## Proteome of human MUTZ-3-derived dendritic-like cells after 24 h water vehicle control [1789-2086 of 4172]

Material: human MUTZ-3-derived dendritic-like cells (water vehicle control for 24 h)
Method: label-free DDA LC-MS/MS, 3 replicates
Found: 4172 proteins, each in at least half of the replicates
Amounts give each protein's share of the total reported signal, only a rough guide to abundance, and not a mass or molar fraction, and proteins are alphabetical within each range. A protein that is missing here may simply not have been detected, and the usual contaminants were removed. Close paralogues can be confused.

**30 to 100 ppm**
Gene name	Protein
ABCC1	Multidrug resistance-associated protein 1
ACAD9	Complex I assembly factor ACAD9, mitochondrial
ACAP2	Arf-GAP with coiled-coil, ANK repeat and PH domain-containing protein 2
ACAT2	Acetyl-CoA acetyltransferase, cytosolic
ACIN1	Apoptotic chromatin condensation inducer in the nucleus
ACOT13	Acyl-coenzyme A thioesterase 13
ACSS1	Acetyl-coenzyme A synthetase 2-like, mitochondrial
ADD1	Alpha-adducin
AKAP8L	A-kinase anchor protein 8-like
ALDH4A1	Delta-1-pyrroline-5-carboxylate dehydrogenase, mitochondrial
AMPD2	AMP deaminase 2
AP3M1	AP-3 complex subunit mu-1
APBB1IP	Amyloid beta A4 precursor protein-binding family B member 1-interacting protein
ARHGAP4	Rho GTPase-activating protein 4
ARHGEF6	Rho guanine nucleotide exchange factor 6
ARL3	ADP-ribosylation factor-like protein 3
ARL8B	ADP-ribosylation factor-like protein 8B
ASCC3	Activating signal cointegrator 1 complex subunit 3
ATG3	Ubiquitin-like-conjugating enzyme ATG3
ATP6V1C1	V-type proton ATPase subunit C 1
ATXN2L	Ataxin-2-like protein
BAG2	BAG family molecular chaperone regulator 2
BOP1	Ribosome biogenesis protein BOP1
BROX	BRO1 domain-containing protein BROX
CALM1/CALM2/CALM3	Calmodulin-1
CALU	Calumenin
CAPN2	Calpain-2 catalytic subunit
CARHSP1	Calcium-regulated heat-stable protein 1
CARS1	Cysteine--tRNA ligase, cytoplasmic
CCDC146	Coiled-coil domain-containing protein 146
CCDC9	Coiled-coil domain-containing protein 9
CDC5L	Cell division cycle 5-like protein
CDC73	Parafibromin
CELF1	CUGBP Elav-like family member 1
CEP170	Centrosomal protein of 170 kDa
CHD3/CHD5/CHD4	Chromodomain-helicase-DNA-binding protein 3
CHD4	Chromodomain-helicase-DNA-binding protein 4
CIRBP	Cold-inducible RNA-binding protein
CISD2	CDGSH iron-sulfur domain-containing protein 2
CLEC11A	C-type lectin domain family 11 member A
CLPB	Mitochondrial disaggregase
CLPTM1	Putative lipid scramblase CLPTM1
CNN2	Calponin-2
COQ9	Ubiquinone biosynthesis protein COQ9, mitochondrial
COX5A	Cytochrome c oxidase subunit 5A, mitochondrial
CPNE3	Copine-3
CPSF1	Cleavage and polyadenylation specificity factor subunit 1
CTBP2	C-terminal-binding protein 2
CTNNBL1	Beta-catenin-like protein 1
CTNND1	Catenin delta-1
CUL2	Cullin-2
CZIB	CXXC motif containing zinc binding protein
DCTN2	Dynactin subunit 2
DCUN1D1	DCN1-like protein 1
DDRGK1	DDRGK domain-containing protein 1
DDTL/DDT	D-dopachrome decarboxylase-like protein
DDX42	ATP-dependent RNA helicase DDX42
DDX47	Probable ATP-dependent RNA helicase DDX47
DDX50	ATP-dependent RNA helicase DDX50
DERA	Deoxyribose-phosphate aldolase
DKC1	H/ACA ribonucleoprotein complex subunit DKC1
DNAJA2	DnaJ homolog subfamily A member 2
DNAJA3	DnaJ homolog subfamily A member 3, mitochondrial
DNAJC2	DnaJ homolog subfamily C member 2
DNM3/DNM2	Dynamin-3
DNPEP	Aspartyl aminopeptidase
DYNC1LI1	Cytoplasmic dynein 1 light intermediate chain 1
EEF1E1	Eukaryotic translation elongation factor 1 epsilon-1
EIF2B1	Translation initiation factor eIF2B subunit alpha
EIF2B5	Translation initiation factor eIF2B subunit epsilon
ELOC	Elongin-C
ELP1	Elongator complex protein 1
ELP4	Elongator complex protein 4
ERAP1	Endoplasmic reticulum aminopeptidase 1
ERAP2	Endoplasmic reticulum aminopeptidase 2
EXOC2	Exocyst complex component 2
EXOSC3	Exosome complex component RRP40
EXOSC5	Exosome complex component RRP46
EXOSC9	Exosome complex component RRP45
F11R	Junctional adhesion molecule A
FAF1	FAS-associated factor 1
FAF2	FAS-associated factor 2
FAM120A	Constitutive coactivator of PPAR-gamma-like protein 1
FAM136A	Protein FAM136A
FECH	Ferrochelatase, mitochondrial
FKBP1A	Peptidyl-prolyl cis-trans isomerase FKBP1A
FKBP8	Peptidyl-prolyl cis-trans isomerase FKBP8
FLII	Protein flightless-1 homolog
GAR1	H/ACA ribonucleoprotein complex subunit 1
GATAD2B	Transcriptional repressor p66-beta
GEMIN5	Gem-associated protein 5
GIGYF2	GRB10-interacting GYF protein 2
GLB1	Beta-galactosidase
GMIP	GEM-interacting protein
GMPR2	GMP reductase 2
GNAI1	Guanine nucleotide-binding protein G(i) subunit alpha-1
GNPDA1	Glucosamine-6-phosphate deaminase 1
GPX4	Phospholipid hydroperoxide glutathione peroxidase GPX4
GRSF1	G-rich sequence factor 1
GTF2F2	General transcription factor IIF subunit 2
GUSB	Beta-glucuronidase
HACD3	Very-long-chain (3R)-3-hydroxyacyl-CoA dehydratase 3
HARS2	Histidine--tRNA ligase, mitochondrial
HCK	Tyrosine-protein kinase HCK
HDAC2	Histone deacetylase 2
HDHD2	Haloacid dehalogenase-like hydrolase domain-containing protein 2
HGS	Hepatocyte growth factor-regulated tyrosine kinase substrate
HRAS/KRAS/NRAS	GTPase HRas
ICAM1	Intercellular adhesion molecule 1
IDH3B	Isocitrate dehydrogenase [NAD] subunit beta, mitochondrial
IFI35	Interferon-induced 35 kDa protein
IFIT3	Interferon-induced protein with tetratricopeptide repeats 3
IK	Protein Red
IKZF1	DNA-binding protein Ikaros
ILKAP	Integrin-linked kinase-associated serine/threonine phosphatase 2C
IMPA1	Inositol monophosphatase 1
INTS13	Integrator complex subunit 13
IPO4	Importin-4
IPO9	Importin-9
KCNAB1/KCNAB2	Voltage-gated potassium channel subunit beta-1
KIAA2013	Uncharacterized protein KIAA2013
KPNA1	Importin subunit alpha-5
KPNA3	Importin subunit alpha-4
KPNA6	Importin subunit alpha-7
LAIR1	Leukocyte-associated immunoglobulin-like receptor 1
LAS1L	Ribosomal biogenesis protein LAS1L
LEO1	RNA polymerase-associated protein LEO1
LPCAT1	Lysophosphatidylcholine acyltransferase 1
LPXN	Leupaxin
LRBA	Lipopolysaccharide-responsive and beige-like anchor protein
LRCH4	Leucine-rich repeat and calponin homology domain-containing protein 4
LSM12	Protein LSM12
LYZ	Lysozyme C
MACROD1	ADP-ribose glycohydrolase MACROD1
MAP1S	Microtubule-associated protein 1S
MAP2K2	Dual specificity mitogen-activated protein kinase kinase 2
MCCC1	Methylcrotonoyl-CoA carboxylase subunit alpha, mitochondrial
METAP1	Methionine aminopeptidase 1
METTL17	Ribosome assembly protein METTL17, mitochondrial
MIX23	Protein MIX23
MKRN2	E3 ubiquitin-protein ligase makorin-2
MMS19	MMS19 nucleotide excision repair protein homolog
MMUT	Methylmalonyl-CoA mutase, mitochondrial
MOB1B/MOB1A	MOB kinase activator 1B
MORF4L1	Mortality factor 4-like protein 1
MRE11	Double-strand break repair protein MRE11
MRPL11	Large ribosomal subunit protein uL11m
MRPL12	Large ribosomal subunit protein bL12m
MRPL15	Large ribosomal subunit protein uL15m
MRPL19	Large ribosomal subunit protein bL19m
MRPL21	Large ribosomal subunit protein bL21m
MRPL28	Large ribosomal subunit protein bL28m
MRPL37	Large ribosomal subunit protein mL37
MRPL46	Large ribosomal subunit protein mL46
MRPS17	Small ribosomal subunit protein uS17m
MRPS2	Small ribosomal subunit protein uS2m
MRPS26	Small ribosomal subunit protein mS26
MRPS27	Small ribosomal subunit protein mS27
MRPS30	Large ribosomal subunit protein mL65
MRPS34	Small ribosomal subunit protein mS34
MT-CO1	Cytochrome c oxidase subunit 1
MTPAP	Poly(A) RNA polymerase, mitochondrial
MYG1	MYG1 exonuclease
NAMPT	Nicotinamide phosphoribosyltransferase
NAT10	RNA cytidine acetyltransferase
NAXE	NAD(P)H-hydrate epimerase
NCAPD2	Condensin complex subunit 1
NCKAP1L	Nck-associated protein 1-like
NDRG3	Protein NDRG3
NDUFA11	NADH dehydrogenase [ubiquinone] 1 alpha subcomplex subunit 11
NDUFC2	NADH dehydrogenase [ubiquinone] 1 subunit C2
NDUFS4	NADH dehydrogenase [ubiquinone] iron-sulfur protein 4, mitochondrial
NDUFS8	NADH dehydrogenase [ubiquinone] iron-sulfur protein 8, mitochondrial
NEK9	Serine/threonine-protein kinase Nek9
NFS1	Cysteine desulfurase
NLN	Neurolysin, mitochondrial
NMD3	60S ribosomal export protein NMD3
NOL6	Nucleolar protein 6
NOL9	Polynucleotide 5'-hydroxyl-kinase NOL9
NPC2	NPC intracellular cholesterol transporter 2
NSUN2	RNA cytosine C(5)-methyltransferase NSUN2
NT5C2	Cytosolic purine 5'-nucleotidase
NTPCR	Cancer-related nucleoside-triphosphatase
NUDCD2	NudC domain-containing protein 2
NUP50	Nuclear pore complex protein Nup50
NUP85	Nuclear pore complex protein Nup85
OGDH	2-oxoglutarate dehydrogenase complex component E1
OGFR	Opioid growth factor receptor
OS9	Protein OS-9
OXA1L	Mitochondrial inner membrane protein OXA1L
PBDC1	Protein PBDC1
PCID2	PCI domain-containing protein 2
PCNP	PEST proteolytic signal-containing nuclear protein
PCYOX1L	Prenylcysteine oxidase 1-like
PDE12	2',5'-phosphodiesterase 12
PES1	Pescadillo homolog
PEX14	Peroxisomal membrane protein PEX14
PGGT1B	Geranylgeranyl transferase type-1 subunit beta
PGM2L1	Glucose 1,6-bisphosphate synthase
PGP	Glycerol-3-phosphate phosphatase
PHF6	PHD finger protein 6
PITHD1	PITH domain-containing protein 1
PKN1	Serine/threonine-protein kinase N1
PLPBP	Pyridoxal phosphate homeostasis protein
PNPO	Pyridoxine-5'-phosphate oxidase
POGLUT2	Protein O-glucosyltransferase 2
POLDIP2	Polymerase delta-interacting protein 2
POLR2H	DNA-directed RNA polymerases I, II, and III subunit RPABC3
PPIL2	RING-type E3 ubiquitin-protein ligase PPIL2
PPP1CC	Serine/threonine-protein phosphatase PP1-gamma catalytic subunit
PPP4C	Serine/threonine-protein phosphatase 4 catalytic subunit
PREP	Prolyl endopeptidase
PRKAB1	5'-AMP-activated protein kinase subunit beta-1
PRPF31	U4/U6 small nuclear ribonucleoprotein Prp31
PRPS2	Ribose-phosphate pyrophosphokinase 2
PTER	N-acetyltaurine hydrolase
PTPN1	Tyrosine-protein phosphatase non-receptor type 1
PTPN7	Tyrosine-protein phosphatase non-receptor type 7
PYGB	Glycogen phosphorylase, brain form
RABL2B/RABL2A	Rab-like protein 2B
RAD21	Double-strand-break repair protein rad21 homolog
RAD23B	UV excision repair protein RAD23 homolog B
RALB	Ras-related protein Ral-B
RANBP3	Ran-binding protein 3
RBM26	RNA-binding protein 26
RELA	Transcription factor p65
RFC2	Replication factor C subunit 2
RFLNB	Refilin-B
RNF114	E3 ubiquitin-protein ligase RNF114
RPIA	Ribose-5-phosphate isomerase
RSL1D1	Ribosomal L1 domain-containing protein 1
RTRAF	RNA transcription, translation and transport factor protein
SAMSN1	SAM domain-containing protein SAMSN-1
SAR1B	Small COPII coat GTPase SAR1B
SASH3	SAM and SH3 domain-containing protein 3
SCFD1	Sec1 family domain-containing protein 1
SCP2	Sterol carrier protein 2
SDF2L1	Stromal cell-derived factor 2-like protein 1
SEC23A	Protein transport protein Sec23A
SEC23IP	SEC23-interacting protein
SH3KBP1	SH3 domain-containing kinase-binding protein 1
SKAP2	Src kinase-associated phosphoprotein 2
SKIC8	Superkiller complex protein 8
SLC25A18/SLC25A22	Mitochondrial glutamate carrier 2
SLC25A20	Mitochondrial carnitine/acylcarnitine carrier protein
SLC2A5	Solute carrier family 2, facilitated glucose transporter member 5
SMARCC1	SWI/SNF complex subunit SMARCC1
SMC2	Structural maintenance of chromosomes protein 2
SMU1	WD40 repeat-containing protein SMU1
SNAP23	Synaptosomal-associated protein 23
SNRPC	U1 small nuclear ribonucleoprotein C
SNW1	SNW domain-containing protein 1
SNX5	Sorting nexin-5
SPAG9	C-Jun-amino-terminal kinase-interacting protein 4
SPART	Spartin
SRSF10	Serine/arginine-rich splicing factor 10
STAMBP	STAM-binding protein
STAT2	Signal transducer and activator of transcription 2
STEAP4	Metalloreductase STEAP4
STK4	Serine/threonine-protein kinase 4
STX12	Syntaxin-12
STX18	Syntaxin-18
SUMO1	Small ubiquitin-related modifier 1
TACO1	Translational activator of cytochrome c oxidase 1
TAPT1	Transmembrane anterior posterior transformation protein 1 homolog
TFAM	Transcription factor A, mitochondrial
THEMIS2	Protein THEMIS2
THOC6	THO complex subunit 6
TIGAR	Fructose-2,6-bisphosphatase TIGAR
TIPRL	TIP41-like protein
TMED2	Transmembrane emp24 domain-containing protein 2
TMEM165	Putative divalent cation/proton antiporter TMEM165
TMEM65	Transmembrane protein 65
TMF1	TATA element modulatory factor
TOMM20	Mitochondrial import receptor subunit TOM20 homolog
TOP1	DNA topoisomerase 1
TOP2B	DNA topoisomerase 2-beta
TOR1B	Torsin-1B
TRMT10C	tRNA methyltransferase 10 homolog C
TRMT5	tRNA (guanine(37)-N(1))-methyltransferase
TSR1	Pre-rRNA-processing protein TSR1 homolog
UBA3	NEDD8-activating enzyme E1 catalytic subunit
UBE2E2/UBE2E3/UBE2E1	Ubiquitin-conjugating enzyme E2 E2
UCHL3	Ubiquitin carboxyl-terminal hydrolase isozyme L3
UMPS	Uridine 5'-monophosphate synthase
UNC13D	Protein unc-13 homolog D
UQCRQ	Cytochrome b-c1 complex subunit 8
USP15	Ubiquitin carboxyl-terminal hydrolase 15
VBP1	Prefoldin subunit 3
VIPAS39	Spermatogenesis-defective protein 39 homolog
VPS4A	Vacuolar protein sorting-associated protein 4A
VPS4B	Vacuolar protein sorting-associated protein 4B
VRK1	Serine/threonine-protein kinase VRK1
WDR11	WD repeat-containing protein 11
WDR26	WD repeat-containing protein 26
XPO7	Exportin-7
YLPM1	YLP motif-containing protein 1
ZFR	Zinc finger RNA-binding protein